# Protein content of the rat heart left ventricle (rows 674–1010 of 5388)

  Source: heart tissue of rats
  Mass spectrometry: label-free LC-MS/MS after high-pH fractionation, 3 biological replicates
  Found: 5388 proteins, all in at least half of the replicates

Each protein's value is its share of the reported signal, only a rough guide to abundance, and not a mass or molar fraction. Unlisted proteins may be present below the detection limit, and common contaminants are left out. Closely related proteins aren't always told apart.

  Iars (isoleucyl-tRNA synthetase)  170 ppm
  Hnrpa3 (heterogeneous nuclear ribonucleoprotein A3, pseudogene 1)  170 ppm
  Ppp2ca (Serine/threonine-protein phosphatase 2A catalytic subunit alpha isoform)  170 ppm
  Cfh (complement factor H)  170 ppm
  Klhl41 (Kelch-like protein 41)  170 ppm
  Nrap (nebulin-related anchoring protein)  170 ppm
  Psmc6 (proteasome (prosome, macropain) 26S subunit, ATPase, 6)  170 ppm
  Sdhc (succinate dehydrogenase complex, subunit C, integral membrane protein)  170 ppm
  Rap1a (Ras-related protein Rap-1A)  170 ppm
  Ces1c (carboxylesterase 1C)  170 ppm
  Ddx3y (DEAD (Asp-Glu-Ala-Asp) box helicase 3, Y-linked)  170 ppm
  Slc25a31 (solute carrier family 25 (mitochondrial carrier)  170 ppm
  Pdpr (pyruvate dehydrogenase phosphatase regulatory subunit)  170 ppm
  Hmgcl (3-hydroxymethyl-3-methylglutaryl-CoA lyase)  170 ppm
  Dst (dystonin)  170 ppm
  Psma7 (proteasome (prosome, macropain) subunit, alpha type 7)  170 ppm
  Clu (clusterin)  170 ppm
  Pdcd6ip (Programmed cell death 6-interacting protein)  170 ppm
  Podn (sterol carrier protein 2)  160 ppm
  Fahd1 (Oxaloacetate tautomerase FAHD1, mitochondrial)  160 ppm
  Dpysl3 (Dihydropyrimidinase-related protein 3)  160 ppm
  ENSRNOG00000028021 (similar to ribosomal protein S13)  160 ppm
  Tagln (transgelin)  160 ppm
  Plin3 (perilipin 3)  160 ppm
  Shmt2 (serine hydroxymethyltransferase 2 (mitochondrial))  160 ppm
  Lman1 (lectin, mannose-binding, 1)  160 ppm
  Cops5 (COP9 signalosome subunit 5)  160 ppm
  Timm21 (Mitochondrial import inner membrane translocase subunit Tim21)  160 ppm
  Ptpn11 (protein tyrosine phosphatase, non-receptor type 11)  160 ppm
  Fam120a (family with sequence similarity 120A)  160 ppm
  Sccpdh (Saccharopine dehydrogenase-like oxidoreductase)  160 ppm
  Txn2 (Thioredoxin, mitochondrial)  160 ppm
  Itih1 (inter-alpha trypsin inhibitor, heavy chain 1)  160 ppm
  Gnai2 (Guanine nucleotide-binding protein G(i) subunit alpha-2)  160 ppm
  Hyou1 (hypoxia up-regulated 1)  160 ppm
  Ube2l3 (ubiquitin-conjugating enzyme E2L 3)  160 ppm
  Ldhd (lactate dehydrogenase D)  160 ppm
  Txlnb (taxilin beta)  160 ppm
  Sgcb (sarcoglycan, beta (dystrophin-associated glycoprotein))  160 ppm
  Psma4 (Proteasome subunit alpha type-4)  160 ppm
  Myh7 (myosin, heavy chain 7, cardiac muscle, beta)  160 ppm
  ENSRNOG00000049932 (Uncharacterized protein)  160 ppm
  Anp32a (acidic leucine-rich nuclear phosphoprotein 32 family member A-like)  160 ppm
  Art3 (ADP-ribosyltransferase 3)  160 ppm
  Pnp (Purine nucleoside phosphorylase)  150 ppm
  Nt5c3a (5-nucleotidase, cytosolic IIIA)  150 ppm
  Psma3 (proteasome (prosome, macropain) subunit, alpha type 3)  150 ppm
  Myh4 (myosin, heavy chain 4, skeletal muscle)  150 ppm
  Rhoa (ras homolog family member A)  150 ppm
  "sept3" (septin 2)  150 ppm
  Crp (C-reactive protein, pentraxin-related)  150 ppm
  Anxa4 (annexin A4)  150 ppm
  Dnaja4 (DnaJ (Hsp40) homolog, subfamily A, member 4)  150 ppm
  Pmpcb (peptidase (mitochondrial processing) beta)  150 ppm
  Cops4 (COP9 signalosome subunit 4)  150 ppm
  Cdc42 (Cell division control protein 42 homolog)  150 ppm
  Snta1 (syntrophin, alpha 1)  150 ppm
  Phpt1 (phosphohistidine phosphatase 1)  150 ppm
  Rpl19 (Large ribosomal subunit protein eL19)  150 ppm
  Rps18 (Small ribosomal subunit protein uS13)  150 ppm
  Nap1l4 (nucleosome assembly protein 1-like 4)  150 ppm
  Hnrnph1 (heterogeneous nuclear ribonucleoprotein H1)  150 ppm
  Rtcb (RNA 2,3-cyclic phosphate and 5-OH ligase)  150 ppm
  Ktn1 (kinectin 1 (kinesin receptor))  150 ppm
  Arhgap1 (Rho GTPase activating protein 1)  150 ppm
  St13 (suppression of tumorigenicity 13)  150 ppm
  Prkcdbp (protein kinase C, delta binding protein)  150 ppm
  Ppp1r12b (protein phosphatase 1, regulatory subunit 12B)  150 ppm
  RGD1306148 (expressed sequence AI314180)  150 ppm
  Ipo5 (importin 5)  150 ppm
  Fis1 (Mitochondrial fission 1 protein)  150 ppm
  Gcn1l1 (GCN1 general control of amino-acid synthesis 1-like 1 (yeast))  150 ppm
  Rock2 (Rho-associated coiled-coil containing protein kinase 2)  150 ppm
  Sirt5 (NAD-dependent protein deacylase sirtuin-5, mitochondrial)  140 ppm
  Rac1 (ras-related C3 botulinum toxin substrate 1)  140 ppm
  Dnaja3 (DnaJ (Hsp40) homolog, subfamily A, member 3)  140 ppm
  Rab2a (RAB2A, member RAS oncogene family)  140 ppm
  Atp6v1a (ATPase, H+ transporting, lysosomal V1 subunit A)  140 ppm
  Ddx39b (Spliceosome RNA helicase Ddx39b)  140 ppm
  Bpnt1 (3(2), 5-bisphosphate nucleotidase 1)  140 ppm
  Rars1 (Arginine--tRNA ligase, cytoplasmic)  140 ppm
  Eif3j (eukaryotic translation initiation factor 3, subunit J)  140 ppm
  Rpl15 (Large ribosomal subunit protein eL15)  140 ppm
  F2 (coagulation factor II)  140 ppm
  Rab7a (Ras-related protein Rab-7a)  140 ppm
  Rpl13 (Large ribosomal subunit protein eL13)  140 ppm
  Ppib (Peptidyl-prolyl cis-trans isomerase B)  140 ppm
  Retsat (retinol saturase (all trans retinol 13,14 reductase))  140 ppm
  Zadh2 (zinc binding alcohol dehydrogenase, domain containing 2)  140 ppm
  Bcs1l (BC1 (ubiquinol-cytochrome c reductase) synthesis-like)  140 ppm
  Cap1 (CAP, adenylate cyclase-associated protein 1 (yeast))  140 ppm
  Rpl13a (ribosomal protein L13A)  140 ppm
  Paics (Bifunctional phosphoribosylaminoimidazole carboxylase/phosphoribosylaminoimidazole succinocarboxamide synthetase)  140 ppm
  Hnrnpl (heterogeneous nuclear ribonucleoprotein L)  140 ppm
  Gbp1 (guanylate binding protein 1, interferon-inducible)  140 ppm
  Kyat3 (cysteine conjugate-beta lyase 2)  140 ppm
  Tmem65 (transmembrane protein 65)  140 ppm
  Itih2 (inter-alpha trypsin inhibitor, heavy chain 2)  140 ppm
  Tfrc (Transferrin receptor protein 1)  140 ppm
  Gbe1 (glucan (1,4-alpha-), branching enzyme 1)  140 ppm
  Ndufv3 (NADH dehydrogenase (ubiquinone) flavoprotein 3)  140 ppm
  Abhd11 (abhydrolase domain containing 11)  140 ppm
  Eif2s3x (eukaryotic translation initiation factor 2, subunit 3, structural gene Y-linked)  140 ppm
  Hdlbp (high density lipoprotein binding protein)  140 ppm
  Utrn (Utrophin)  140 ppm
  Pecr (peroxisomal trans-2-enoyl-CoA reductase)  140 ppm
  Ppp2r2a (Serine/threonine-protein phosphatase 2A 55 kDa regulatory subunit B alpha isoform)  140 ppm
  Akr1a1 (Aldo-keto reductase family 1 member A1)  140 ppm
  Snd1 (staphylococcal nuclease and tudor domain containing 1)  140 ppm
  Naxe (NAD(P)H-hydrate epimerase)  140 ppm
  Kng2 (kininogen 2)  140 ppm
  Psmb1 (proteasome (prosome, macropain) subunit, beta type 1)  140 ppm
  Ttr (transthyretin)  140 ppm
  Copa (coatomer protein complex subunit alpha)  140 ppm
  Rab10 (RAB10, member RAS oncogene family)  140 ppm
  Zbed5 (zinc finger, BED-type containing 5)  140 ppm
  Agk (acylglycerol kinase)  130 ppm
  Pafah1b1 (Platelet-activating factor acetylhydrolase IB subunit alpha)  130 ppm
  Usp48 (ubiquitin carboxyl-terminal hydrolase 48-like)  130 ppm
  Akr1b10 (aldo-keto reductase family 1, member B8)  130 ppm
  Ank2 (ankyrin 2, neuronal)  130 ppm
  Hnrnpa1 (heterogeneous nuclear ribonucleoprotein A1)  130 ppm
  Psma2 (Proteasome subunit alpha type-2)  130 ppm
  Ppa1 (pyrophosphatase (inorganic) 1)  130 ppm
  LOC684828 (similar to Histone H1.2 (H1 VAR.1) (H1c))  130 ppm
  Csnk2a1 (casein kinase 2, alpha 1 polypeptide)  130 ppm
  Glrx3 (Glutaredoxin-3)  130 ppm
  Dusp3 (dual specificity phosphatase 3)  130 ppm
  Gstt2 (glutathione S-transferase, theta 2)  130 ppm
  Mfn1 (mitofusin 1)  130 ppm
  Serpinb6 (serpin peptidase inhibitor, clade B (ovalbumin), member 6)  130 ppm
  Gpc1 (glypican 1)  130 ppm
  Iars2 (isoleucyl-tRNA synthetase 2, mitochondrial)  130 ppm
  Rps19 (40S ribosomal protein S19-like)  130 ppm
  Fkbp4 (Peptidyl-prolyl cis-trans isomerase FKBP4)  130 ppm
  Mt-atp8 (ATP synthase F(0) complex subunit 8)  130 ppm
  Dnaja2 (DnaJ (Hsp40) homolog, subfamily A, member 2)  130 ppm
  Rpl18a (Large ribosomal subunit protein eL20)  130 ppm
  Pa2g4 (proliferation-associated 2G4)  130 ppm
  Psmd6 (proteasome (prosome, macropain) 26S subunit, non-ATPase, 6)  130 ppm
  Atad3a (ATPase family AAA domain-containing protein 3A)  130 ppm
  Rpn2 (ribophorin II)  130 ppm
  "sept1" (septin 11)  130 ppm
  Psmb5 (proteasome (prosome, macropain) subunit, beta type 5)  130 ppm
  Hnrnpab (heterogeneous nuclear ribonucleoprotein A/B)  130 ppm
  Txnl1 (Thioredoxin-like protein 1)  130 ppm
  Rab14 (RAB14, member RAS oncogene family)  130 ppm
  Hnrnpd (Heterogeneous nuclear ribonucleoprotein D0)  130 ppm
  RGD1310507 (similar to RIKEN cDNA 1300017J02)  130 ppm
  Dtna (dystrobrevin, alpha)  130 ppm
  Gpx4 (glutathione peroxidase 4)  130 ppm
  Atp5if1 (ATPase inhibitor, mitochondrial)  130 ppm
  Igkc (immunoglobulin kappa constant)  130 ppm
  Abcb7 (ATP-binding cassette, subfamily B (MDR/TAP), member 7)  130 ppm
  Akr7a2 (aldo-keto reductase family 7, member A2 (aflatoxin aldehyde reductase))  130 ppm
  Tomm70 (Mitochondrial import receptor subunit TOM70)  130 ppm
  Ywhab (14-3-3 protein beta/alpha)  130 ppm
  Cpt1a (Carnitine O-palmitoyltransferase 1, liver isoform)  130 ppm
  Rpl31 (Large ribosomal subunit protein eL31)  130 ppm
  LOC689899 (similar to 60S ribosomal protein L23a)  130 ppm
  Rpl30 (ribosomal protein L30)  130 ppm
  Cul5 (cullin 5)  120 ppm
  Tppp (Tubulin polymerization-promoting protein)  120 ppm
  Aimp1 (aminoacyl tRNA synthetase complex-interacting multifunctional protein 1)  120 ppm
  Slc2a4 (Solute carrier family 2, facilitated glucose transporter member 4)  120 ppm
  Abcb8 (Mitochondrial potassium channel ATP-binding subunit)  120 ppm
  Rpl11 (ribosomal protein L11)  120 ppm
  Pabpc1 (Polyadenylate-binding protein 1)  120 ppm
  Mtfp1 (mitochondrial fission process 1)  120 ppm
  Actr3 (ARP3 actin-related protein 3 homolog (yeast))  120 ppm
  Pgp (phosphoglycolate phosphatase)  120 ppm
  Tjp1 (tight junction protein 1)  120 ppm
  Abca8a (ATP-binding cassette, subfamily A (ABC1), member 8a)  120 ppm
  Ubr4 (ubiquitin protein ligase E3 component n-recognin 4)  120 ppm
  Tmem143 (transmembrane protein 143)  120 ppm
  Capn2 (Calpain-2 catalytic subunit)  120 ppm
  Taldo1 (Transaldolase)  120 ppm
  "SEPT8" (septin 7)  120 ppm
  Rpl10 (ribosomal protein L10)  120 ppm
  Fabp5 (fatty acid binding protein 5, epidermal)  120 ppm
  Ndufaf4 (NADH dehydrogenase (ubiquinone) complex I, assembly factor 4)  120 ppm
  Cndp2 (Cytosolic non-specific dipeptidase)  120 ppm
  Hspa1b (heat shock protein 1A)  120 ppm
  Eloc (transcription elongation factor B (SIII), polypeptide 1)  120 ppm
  Gars (glycyl-tRNA synthetase)  120 ppm
  Sh3glb1 (Endophilin-B1)  120 ppm
  Ckap4 (cytoskeleton-associated protein 4)  120 ppm
  Timm9 (Mitochondrial import inner membrane translocase subunit Tim9)  120 ppm
  Fam210a (Protein FAM210A)  120 ppm
  Ube2n (similar to ubiquitin-conjugating enzyme E2N (homologous to yeast UBC13))  120 ppm
  Sorbs2 (sorbin and SH3 domain containing 2)  120 ppm
  Ccdc51 (coiled-coil domain containing 51)  120 ppm
  Pfkl (ATP-dependent 6-phosphofructokinase, liver type)  120 ppm
  Rps6 (Small ribosomal subunit protein eS6)  120 ppm
  Hnrnpa0 (heterogeneous nuclear ribonucleoprotein A0)  120 ppm
  Dhrs7c (Dehydrogenase/reductase SDR family member 7C)  120 ppm
  Gart (phosphoribosylglycinamide formyltransferase)  120 ppm
  Rpl34 (ribosomal protein L34)  120 ppm
  Aoc3 (proteasome (prosome, macropain) activator subunit 3)  120 ppm
  Cryl1 (Lambda-crystallin homolog)  120 ppm
  Cltb (Clathrin light chain B)  120 ppm
  Ces1d (carboxylesterase 1D)  120 ppm
  Ganab (glucosidase, alpha)  120 ppm
  Tuba8 (Tubulin alpha-8 chain)  120 ppm
  Nutf2 (nuclear transport factor 2)  120 ppm
  Macf1 (microtubule-actin crosslinking factor 1)  120 ppm
  Serping1 (Plasma protease C1 inhibitor)  110 ppm
  Pgls (6-phosphogluconolactonase)  110 ppm
  Rplp1 (Large ribosomal subunit protein P1)  110 ppm
  Mlip (Protein Mlip)  110 ppm
  Psme2 (Proteasome activator complex subunit 2)  110 ppm
  Arl6ip5 (PRA1 family protein 3)  110 ppm
  Hars (histidyl-tRNA synthetase)  110 ppm
  Ap2a2 (adaptor-related protein complex 2, alpha 2 subunit)  110 ppm
  Nfs1 (NFS1 cysteine desulfurase)  110 ppm
  Ank3 (ankyrin 3, node of Ranvier (ankyrin G))  110 ppm
  Acox1 (Peroxisomal acyl-coenzyme A oxidase 1)  110 ppm
  Pdp1 (pyruvate dehyrogenase phosphatase catalytic subunit 1)  110 ppm
  Clpp (caseinolytic mitochondrial matrix peptidase proteolytic subunit)  110 ppm
  Eif3b (Eukaryotic translation initiation factor 3 subunit B)  110 ppm
  Slc12a7 (solute carrier family 12 (potassium/chloride transporter), member 7)  110 ppm
  Mars (methionyl-tRNA synthetase)  110 ppm
  Ddx5 (DEAD (Asp-Glu-Ala-Asp) box helicase 5)  110 ppm
  Rtn3 (Reticulon-3)  110 ppm
  Psmd13 (proteasome (prosome, macropain) 26S subunit, non-ATPase, 13)  110 ppm
  Prelp (Prolargin)  110 ppm
  Gsto1 (glutathione S-transferase omega 1)  110 ppm
  Armt1 (Damage-control phosphatase ARMT1)  110 ppm
  Rpl28 (ribosomal protein L28-like)  110 ppm
  Twf2 (twinfilin actin-binding protein 2)  110 ppm
  Mylk (myosin light chain kinase)  110 ppm
  Col14a1 (collagen, type XIV, alpha 1)  110 ppm
  Psmd3 (proteasome (prosome, macropain) 26S subunit, non-ATPase, 3)  110 ppm
  L3hypdh (L-3-hydroxyproline dehydratase (trans-))  110 ppm
  Chchd10 (coiled-coil-helix-coiled-coil-helix domain containing 10)  110 ppm
  Ddah2 (dimethylarginine dimethylaminohydrolase 2)  110 ppm
  Ppp1r3a (protein phosphatase 1, regulatory subunit 3A)  110 ppm
  Crk (Adapter molecule crk)  110 ppm
  Hccs (holocytochrome c synthase)  110 ppm
  Minos1 (mitochondrial inner membrane organizing system 1)  110 ppm
  Eif2s1 (Eukaryotic translation initiation factor 2 subunit 1)  110 ppm
  Phldb1 (pleckstrin homology-like domain, family B, member 1)  110 ppm
  Actr1a (ARP1 actin-related protein 1 homolog A, centractin alpha (yeast))  110 ppm
  Stmn1 (stathmin 1)  110 ppm
  Wars1 (Tryptophan--tRNA ligase, cytoplasmic)  110 ppm
  Dync1li1 (dynein cytoplasmic 1 light intermediate chain 1)  110 ppm
  Rpl32 (Large ribosomal subunit protein eL32)  110 ppm
  Eif4a1 (eukaryotic translation initiation factor 4A1)  110 ppm
  Txnrd1 (thioredoxin reductase 1)  110 ppm
  Bckdk (branched chain ketoacid dehydrogenase kinase)  110 ppm
  Pura (purine rich element binding protein A)  110 ppm
  Rras2 (related RAS viral (r-ras) oncogene homolog 2)  110 ppm
  Oxsm (3-oxoacyl-ACP synthase, mitochondrial)  110 ppm
  Phyh (Phytanoyl-CoA dioxygenase, peroxisomal)  110 ppm
  Mapk1 (Mitogen-activated protein kinase 1)  110 ppm
  Cyb5a (cytochrome b5 type A (microsomal))  110 ppm
  Nceh1 (Neutral cholesterol ester hydrolase 1)  100 ppm
  Gsta4 (glutathione S-transferase alpha 4)  100 ppm
  Lims1 (LIM and senescent cell antigen-like domains 1)  100 ppm
  Psmb4 (proteasome (prosome, macropain) subunit, beta type 4)  100 ppm
  Lmcd1 (LIM and cysteine-rich domains 1)  100 ppm
  Mug2 (murinoglobulin 2)  100 ppm
  Serbp1 (Serpine1 mRNA binding protein 1)  100 ppm
  Slc27a1 (solute carrier family 27 (fatty acid transporter), member 1)  100 ppm
  Eml1 (echinoderm microtubule associated protein like 1)  100 ppm
  Nlrx1 (NLR family member X1)  100 ppm
  Psmd7 (proteasome (prosome, macropain) 26S subunit, non-ATPase, 7)  100 ppm
  Acyp2 (acylphosphatase 2, muscle type)  100 ppm
  Cox7a1 (Uncharacterized protein)  100 ppm
  Spg7 (spastic paraplegia 7 homolog (human))  100 ppm
  Rps17 (Small ribosomal subunit protein eS17)  100 ppm
  Sord (sorbitol dehydrogenase)  100 ppm
  Nucb1 (nucleobindin 1)  100 ppm
  Serpina6 (Corticosteroid-binding globulin)  100 ppm
  Hsph1 (Heat shock protein 105 kDa)  100 ppm
  Me1 (malic enzyme 1, NADP(+)-dependent, cytosolic)  100 ppm
  ENSRNOG00000038678 (ribosomal protein L35a-like)  100 ppm
  Rpl36 (ribosomal protein L36)  100 ppm
  Rsu1 (Ras suppressor protein 1)  100 ppm
  Otub1 (OTU deubiquitinase, ubiquitin aldehyde binding 1)  100 ppm
  Cav3 (Caveolin-3)  100 ppm
  Hspb7 (heat shock protein B7)  100 ppm
  Serpina3n (Serine protease inhibitor A3N)  100 ppm
  Erlin2 (Erlin-2)  100 ppm
  Ctnnb1 (catenin (cadherin associated protein), beta 1)  100 ppm
  Atp6v1b2 (V-type proton ATPase subunit B, brain isoform)  100 ppm
  Ube2v1 (ubiquitin-conjugating enzyme E2 variant 1)  100 ppm
  Cyb5r1 (cytochrome b5 reductase 1)  100 ppm
  Akap1 (A kinase (PRKA) anchor protein 1)  100 ppm
  Rab5b (RAB5B, member RAS oncogene family)  100 ppm
  Tmed10 (transmembrane emp24-like trafficking protein 10 (yeast))  100 ppm
  Rpl26 (ribosomal protein L26)  99 ppm
  Prkaa2 (protein kinase, AMP-activated, alpha 2 catalytic subunit)  99 ppm
  Oplah (5-oxoprolinase (ATP-hydrolysing))  99 ppm
  Ahsa1 (AHA1, activator of heat shock 90kDa protein ATPase homolog 1 (yeast))  99 ppm
  Oxnad1 (oxidoreductase NAD-binding domain containing 1)  98 ppm
  Pnpo (Pyridoxine-5'-phosphate oxidase)  98 ppm
  Uso1 (USO1 vesicle transport factor)  98 ppm
  Hagh (hydroxyacyl glutathione hydrolase)  98 ppm
  Calu (calumenin)  97 ppm
  Prps1 (phosphoribosyl pyrophosphate synthetase 1)  97 ppm
  Psmb6 (Proteasome subunit beta type-6)  97 ppm
  Dguok (deoxyguanosine kinase)  97 ppm
  Capza2 (capping protein (actin filament) muscle Z-line, alpha 2)  97 ppm
  Tpm4 (tropomyosin 4)  97 ppm
  Psmb3 (proteasome (prosome, macropain) subunit, beta type 3)  97 ppm
  Gpsm1 (G-protein signaling modulator 1)  97 ppm
  Cpq (Carboxypeptidase Q)  97 ppm
  Ppid (peptidylprolyl isomerase D)  97 ppm
  Ppp2r5a (protein phosphatase 2, regulatory subunit B, alpha)  96 ppm
  Strap (Serine-threonine kinase receptor-associated protein)  96 ppm
  Stat1 (signal transducer and activator of transcription 1)  96 ppm
  Psmd14 (proteasome (prosome, macropain) 26S subunit, non-ATPase, 14)  96 ppm
  Fech (ferrochelatase)  96 ppm
  Clpx (ATP-dependent clpX-like chaperone, mitochondrial)  96 ppm
  Hp1bp3 (heterochromatin protein 1, binding protein 3)  96 ppm
  Cstf2t (cleavage stimulation factor, 3 pre-RNA, subunit 2, 64kDa, tau variant)  95 ppm
  Gspt1 (G1 to S phase transition 1)  95 ppm
  Arcn1 (archain 1)  95 ppm
  Stat3 (Signal transducer and activator of transcription 3)  95 ppm
  Lta4h (Leukotriene A-4 hydrolase)  95 ppm
  Psmd4 (proteasome (prosome, macropain) 26S subunit, non-ATPase, 4)  94 ppm
  Ide (insulin degrading enzyme)  94 ppm
  Slc9a3r2 (solute carrier family 9, subfamily A (NHE3, cation proton antiporter 3), member 3 regulator 2)  94 ppm
  Lypla1 (lysophospholipase I)  94 ppm
  Blvra (biliverdin reductase A)  94 ppm
  Gnb2 (Guanine nucleotide-binding protein G(I)/G(S)/G(T) subunit beta-2)  94 ppm
  C9 (complement component 9)  93 ppm
  Eif3h (eukaryotic translation initiation factor 3 subunit H-like)  93 ppm
  Cast (calpastatin)  93 ppm
  Fbn1 (fibrillin 1)  93 ppm
  Rpl21 (similar to ribosomal protein L21)  93 ppm
  Farsb (phenylalanyl-tRNA synthetase, beta subunit)  93 ppm
  Xpnpep1 (X-prolyl aminopeptidase (aminopeptidase P) 1, soluble)  93 ppm
  Rab21 (Ras-related protein Rab-21)  93 ppm
  Hist1h1b (histone cluster 1, H1b)  93 ppm
  Gpd2 (glycerol-3-phosphate dehydrogenase 2, mitochondrial)  93 ppm